== IVL, Involucrin in Homo sapiens [P07476] ==

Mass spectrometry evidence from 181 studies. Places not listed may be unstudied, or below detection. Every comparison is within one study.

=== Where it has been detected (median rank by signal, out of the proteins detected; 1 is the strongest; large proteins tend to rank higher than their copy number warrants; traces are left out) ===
* bronchial epithelial cells (Homo sapiens with Severe acute respiratory syndrome-related coronavirus)	no. 19 of 5400 (1 study)
* bronchial epithelial cells (Homo sapiens with Severe acute respiratory syndrome coronavirus 2)	no. 27 of 5400 (1 study)
* buccal epithelial cells	no. 9 of 440 (1 study)
* skin organoid epidermis	no. 48 of 7100 (1 study)
* vagina (microbial community with Homo sapiens)	no. 16 of 520 (1 study)
* organotypic epidermis	no. 61 of 6700 (1 study)
* urothelial tumoroids	no. 63 of 3800 (1 study)
* uterine fluid	no. 57 of 2400 (1 study)
* inner foreskin	no. 28 of 580 (1 study)
* luminal progenitor cells	no. 92 of 5800 (1 study)
* T2 cells	no. 96 of 4700 (1 study)
* outer foreskin	no. 44 of 600 (1 study)
* head and neck squamous cell carcinoma tumor	no. 230 of 9200 (1 study)
* tumor interstitial fluid	no. 100 of 1400 (2 studies, 78 to 120)
* cervix	no. 58 of 460 (1 study)
* esophageal epithelium	no. 150 of 2500 (1 study)
* gingiva	no. 120 of 1400 (1 study)
* epidermis	no. 170 of 1400 (4 studies, 12 to 430)
* ABC-1 cells	no. 290 of 3300 (1 study)
* gingival crevicular fluid (Homo sapiens with microbial community)	no. 260 of 2500 (1 study)
* NT2-D1 cells	no. 380 of 4800 (1 study)
* HaCaT cells	no. 270 of 2200 (8 studies, middle half 180 to 650)
* esophagus	no. 350 of 2800 (6 studies, 31 to 1300)
* RT-112 cells	no. 340 of 2600 (2 studies, 140 to 540)
* pancreatic duct-like organoids	no. 530 of 5200 (2 studies, 150 to 900)
* amniotic fluid cells	no. 310 of 1800 (3 studies, 240 to 880)
* skin	no. 420 of 3200 (12 studies, middle half 190 to 690)
* saliva	no. 180 of 540 (15 studies, middle half 120 to 320)
* NCI-H1568 cells	no. 730 of 7200 (1 study)
* keratinocytes	no. 590 of 4600 (2 studies, 87 to 1100)
* mammary xenograft tumor (Homo sapiens with Mus musculus)	no. 820 of 8300 (1 study)
* ocular surface	no. 370 of 1600 (1 study)
* tear fluid and conjunctival cells	no. 310 of 1100 (1 study)
* saliva (microbial community with Homo sapiens)	no. 340 of 1200 (2 studies, 210 to 460)
* anus	no. 490 of 2600 (1 study)
* bronchial epithelial cells	no. 660 of 4600 (2 studies, 25 to 1300)
* dental plaque (microbial community with Homo sapiens)	no. 490 of 2500 (1 study)
* urine	no. 440 of 1700 (8 studies, middle half 380 to 680)
* oral squamous cell carcinoma tissue	no. 440 of 1700 (1 study)
* MCF7 and T47D cells	no. 960 of 7400 (1 study)
* stratum corneum	no. 710 of 3500 (1 study)
* blood serum	no. 300 of 520 (1 study)
* BT-20 cells	no. 1000 of 6000 (2 studies, 840 to 1200)
* tear fluid	no. 790 of 3000 (5 studies, 610 to 900)
* melanoma tumor	no. 750 of 2700 (1 study)
* RERF-LC-KJ cells	no. 830 of 3300 (1 study)
* sputum	no. 690 of 2200 (2 studies, 180 to 1200)
* oral squamous cell carcinoma	no. 1000 of 4600 (1 study)
* SCC61 cells	no. 900 of 3300 (1 study)
* epidermal keratinocytes	no. 860 of 2500 (2 studies, 100 to 1600)
* skin dermal-epidermal junction	no. 530 of 920 (1 study)
* N/TERT-1 keratinocytes	no. 1500 of 6900 (1 study)
* choroid plexus organoids	no. 1400 of 6300 (1 study)
* JSQ-3 cells	no. 1000 of 3300 (1 study)
* melanoma	no. 1600 of 6100 (2 studies, 780 to 2300)
* Capan-2 cells	no. 1400 of 4900 (1 study)
* urinary bladder	no. 1100 of 3100 (2 studies, 1100 to 1200)
* tonsil	no. 1300 of 3600 (2 studies, 1100 to 1500)
* SW1990 cells	no. 1900 of 7000 (1 study)
* SK-BR-3 cells	no. 1700 of 5600 (3 studies, 360 to 3100)
* cardiac organoids	no. 1900 of 6600 (1 study)
* nasal secretions	no. 910 of 1400 (1 study)
* dermal fibroblasts	no. 1800 of 5000 (3 studies, 1600 to 3700)
* MCF10A cells	no. 2100 of 6800 (4 studies, 880 to 2400)
* pancreatic stellate cells	no. 1700 of 4200 (1 study)
* Panc 10.05 cells	no. 2000 of 5500 (1 study)
* OE33 cells	no. 1800 of 4600 (2 studies, 1200 to 2500)
* granulosa cells	no. 2100 of 5200 (2 studies, 2000 to 2200)
* skin fibroblasts	no. 1900 of 4100 (2 studies)
* H441 cells	no. 2700 of 7600 (3 studies, 1900 to 3000)
* HPDE cells	no. 1600 of 2500 (1 study)
* iPSC-derived astrocytes (Homo sapiens with JC polyomavirus)	no. 2900 of 7600 (1 study)
* MDA-MB-468 cells	no. 3500 of 11000 (1 study)
* honeycomb cyst airway	no. 2200 of 3500 (1 study)
* HCC1937 cells	no. 2600 of 4100 (1 study)
* lung tumor	no. 3100 of 5800 (2 studies, 2600 to 3600)
* A431 cells	no. 2900 of 4400 (1 study)
* HT-1080 cells	no. 4100 of 8900 (1 study)
* transplanted colon organoids	no. 3600 of 6700 (1 study)
* lung	no. 4500 of 9800 (2 studies, 4100 to 4800)
* 22Rv1 cells	no. 3500 of 5800 (2 studies, 2600 to 4400)
* liver	no. 3500 of 5400 (2 studies, 3100 to 3900)
* cultured breast cell line	no. 4200 of 6900 (1 study)
* HEK293 cells	no. 5600 of 11000 (1 study)
* MFM223 and MDA-MB-231 cells	no. 4600 of 6900 (1 study)

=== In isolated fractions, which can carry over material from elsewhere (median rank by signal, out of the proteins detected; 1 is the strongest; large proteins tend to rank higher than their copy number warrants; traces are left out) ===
* OE21 cells, culture medium	no. 34 of 1200 (1 study)
* amniotic fluid, depleted of abundant proteins (Homo sapiens with Human cytomegalovirus)	no. 69 of 960 (1 study)
* HaCaT cells, culture medium	no. 120 of 1100 (3 studies, 66 to 200)
* H1650 cells, culture medium	no. 110 of 730 (1 study)
* salivary pellicle, pellicle	no. 95 of 450 (1 study)
* HPDE cells, culture medium	no. 230 of 2000 (1 study)
* plasma cells, cell surface	no. 370 of 3500 (1 study)
* HS-5 cells, culture medium	no. 300 of 1900 (1 study)
* nasal epithelial cells, mucus	no. 430 of 4000 (1 study)
* bronchial epithelial cells, mucus	no. 450 of 4000 (1 study)
* colorectal cancer organoids, culture medium	no. 800 of 3700 (1 study)
* HBEC34-KT cells, culture medium	no. 1100 of 5000 (1 study)

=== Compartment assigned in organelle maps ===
* cytosol	NCI-H1568 cells, NCI-H1975 cells, NCI-H2009 cells, HaCaT cells, CFBE41o- cells

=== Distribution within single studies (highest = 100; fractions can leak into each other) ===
* HCC70 cells 100, SK-BR-3 cells 76, HCC1954 cells 35, HCC1937 cells 30, down to HCC1569 cells 13
* BT-20 cells 100, HCC38 cells 24, T47D cells 20, SUM149PT cells 16, down to MCF7 cells 9
* SUM185PE cells 100, MDA-MB-468 cells 64, HCC1937 cells 26, MDA-MB-231 cells 16, down to HCC2157 cells 11
* SW1990 cells 100, Panc 10.05 cells 75, HPAC cells 9

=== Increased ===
* albumin-depleted amniotic fluid from pregnant women; about 26 weeks vs about 20 weeks of gestation: 1.8-fold (n=7)
* albumin-depleted amniotic fluid from pregnant women; about 31-33 weeks vs about 20 weeks of gestation: 2.2-fold (n=7)
* primary normal human bronchial epithelial cells (NHBE) grown in culture; DZNep vs vehicle, mock-infected: 1.9-fold (n=6)
* primary normal human bronchial epithelial cells (NHBE) grown in culture; DZNep vs vehicle, SARS-CoV-2 infected: 1.8-fold (n=6)
* human Calu-3 lung adenocarcinoma cells; alpha variant SARS-CoV-2 (7 days) vs not infected: 1.5-fold (n=3)
* normal human dermal fibroblasts cultured in vitro; conversion into adipocyte-like cells vs non-converted fibroblasts: 2.1-fold (n=6)
* pan-cytokeratin-positive keratinocytes laser-microdissected from FFPE skin biopsies of people; toxic epidermal necrolysis vs healthy skin: 8.3-fold (n=5)
* microdissected parenchymal regions of pancreas from pancreatic ductal adenocarcinoma patients; neoplastic parenchyma vs histologically healthy acinar parenchyma: 6.3-fold (n=9)
* human HaCaT keratinocyte cell line; conditioned medium from UVA-irradiated NHEK vs from non-irradiated NHEK: 3.6-fold (n=7)
* laser-microdissected inner epidermis (excluding stratum corneum) of human skin biopsies; lesional vs non-lesional skin of psoriasis patients: 3.5-fold (n=8)
* laser-microdissected inner epidermis (excluding stratum corneum) of human skin biopsies; lesional psoriasis skin vs healthy control skin: 2.5-fold (n=8)
* primary human kidney proximal tubular epithelial cells (hTECs) expanded in culture; TGF-β for 48 h (samples labelled tgfb_2ug) vs untreated: 1.4-fold (n=3)
* early-stage non-small cell lung cancer tumours; squamous cell carcinoma vs adenocarcinoma: 1.9-fold (n=32)
* human MCF10A cells; TGF-β1 (10 days) vs untreated: 2.8-fold (n=2)
* pancreatic cells differentiated in vitro from human embryonic stem cell line HUES8; day 59 duct-like organoids vs day 13 pancreatic progenitors: 110-fold (n=3)
* saliva of adults with stage III grade C periodontitis; 1 month after non-surgical periodontal treatment vs before treatment: 1.7-fold (n=10)
* saliva of adults with stage III grade C periodontitis; 6 months after non-surgical periodontal treatment vs before treatment: 2.2-fold (n=10)
* human SK-BR-3 breast cancer cells; lapatinib plus human serum vs lapatinib alone: 2.8-fold (n=2)
* human SK-BR-3 breast cancer cells; 5% human serum vs untreated: 2.3-fold (n=2)
* skin biopsies of human volunteers and psoriasis patients; psoriatic lesional skin vs healthy skin: 8.3-fold (n=5)
* skin biopsies of human volunteers and psoriasis patients; lesional vs normally looking skin of psoriasis patients: 6.8-fold (n=5)
* full-thickness skin biopsies from leg wounds of healthy older adults; 2 days after wounding vs 1 day after wounding: 1.3-fold (n=14)
* full-thickness skin biopsies from leg wounds of healthy older adults; 7 days after wounding vs 1 day after wounding: 1.9-fold (n=14)
* tumour interstitial fluid from human skin tumour biopsies; squamous cell carcinoma vs basal cell carcinoma: 3.1-fold (n=7)
* urine of adult people; CKD stage 5 vs CKD stage 1: 4.3-fold (n=9)

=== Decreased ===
* human 22Rv1 prostate cancer cells vs human RWPE-1 benign prostate epithelial cells; 22Rv1 prostate cancer cells vs benign RWPE-1 cells, both in MEM: 3.7-fold (n=3)
* high-abundance-protein-depleted serum from adult humans; COVID-19 patients vs healthy controls: 1.4-fold (n=7)
* embryoid bodies differentiated from human HS980 embryonic stem cells vs human HS980 embryonic stem cells; embryoid body differentiation vs undifferentiated stem cells: 1.4-fold (n=3)
* primary normal human epidermal keratinocytes (NHEK) expanded in culture; UVA irradiation (7 days) vs unirradiated: 2.2-fold (n=3)
* esophageal biopsies from people; active eosinophilic esophagitis vs controls without active disease: 5.8-fold (n=15)
* esophageal epithelial biopsies from adults; eosinophilic esophagitis vs healthy control: 3.8-fold (n=10)
* culture medium of human HaCaT keratinocytes; V8 protease (24 h) vs vehicle control: 13-fold (n=5)
* human HCC827 lung adenocarcinoma cells; gefitinib-resistant HCC827/GR vs parental HCC827: quantified only in HCC827 parental (n=3)
* human HT-1080 fibrosarcoma cells; RSL3 vs vehicle (DMSO): 1.4-fold (n=3)
* human LNCaP prostate cancer cells vs human RWPE-1 benign prostate epithelial cells; LNCaP prostate cancer cells vs benign RWPE-1 cells, both in MEM: quantified only in RWPE-1 MEM (n=3)
* human OE33 oesophageal adenocarcinoma cells; radioresistant OE33R vs parental radiosensitive OE33P: 6.4-fold (n=4)
* human RT112 bladder cancer cells; gemcitabine-resistant derivative vs parental line: 6.3-fold (n=3)
* human RWPE-1 benign prostate epithelial cells; KSFM vs MEM culture medium in RWPE-1 cells: 19-fold (n=3)

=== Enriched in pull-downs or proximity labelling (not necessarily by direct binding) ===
* BioID proximity-labelled proteins from human T-REx HEK293 cells; NS2A BioID vs negative control: 6-fold (n=3)

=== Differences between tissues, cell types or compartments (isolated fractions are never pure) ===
* Homo sapiens A549 cells; late vs early endosomes, infected without amphotericin B: 2.2-fold higher (n=3)
* archival FFPE triple-negative breast cancer tissue, laser-microdissected cellular neighborhoods; immune-enriched vs tumor-enriched cellular neighborhood: 4.2-fold higher (n=4)
* Homo sapiens; PC3 vs 22RV1 cells, both vehicle controls in full medium: 7-fold lower (n=2)

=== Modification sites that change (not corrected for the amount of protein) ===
* S16 phosphorylation (P07476): human 5637 bladder cancer cells; hypoxia and glucose deprivation vs normoxia and glucose-replete: 2.4-fold higher (n=3)
* S16 phosphorylation (P07476): human SW837 colorectal cancer cells; MRTX1257 (72 h) vs DMSO: 1.5-fold higher (n=4)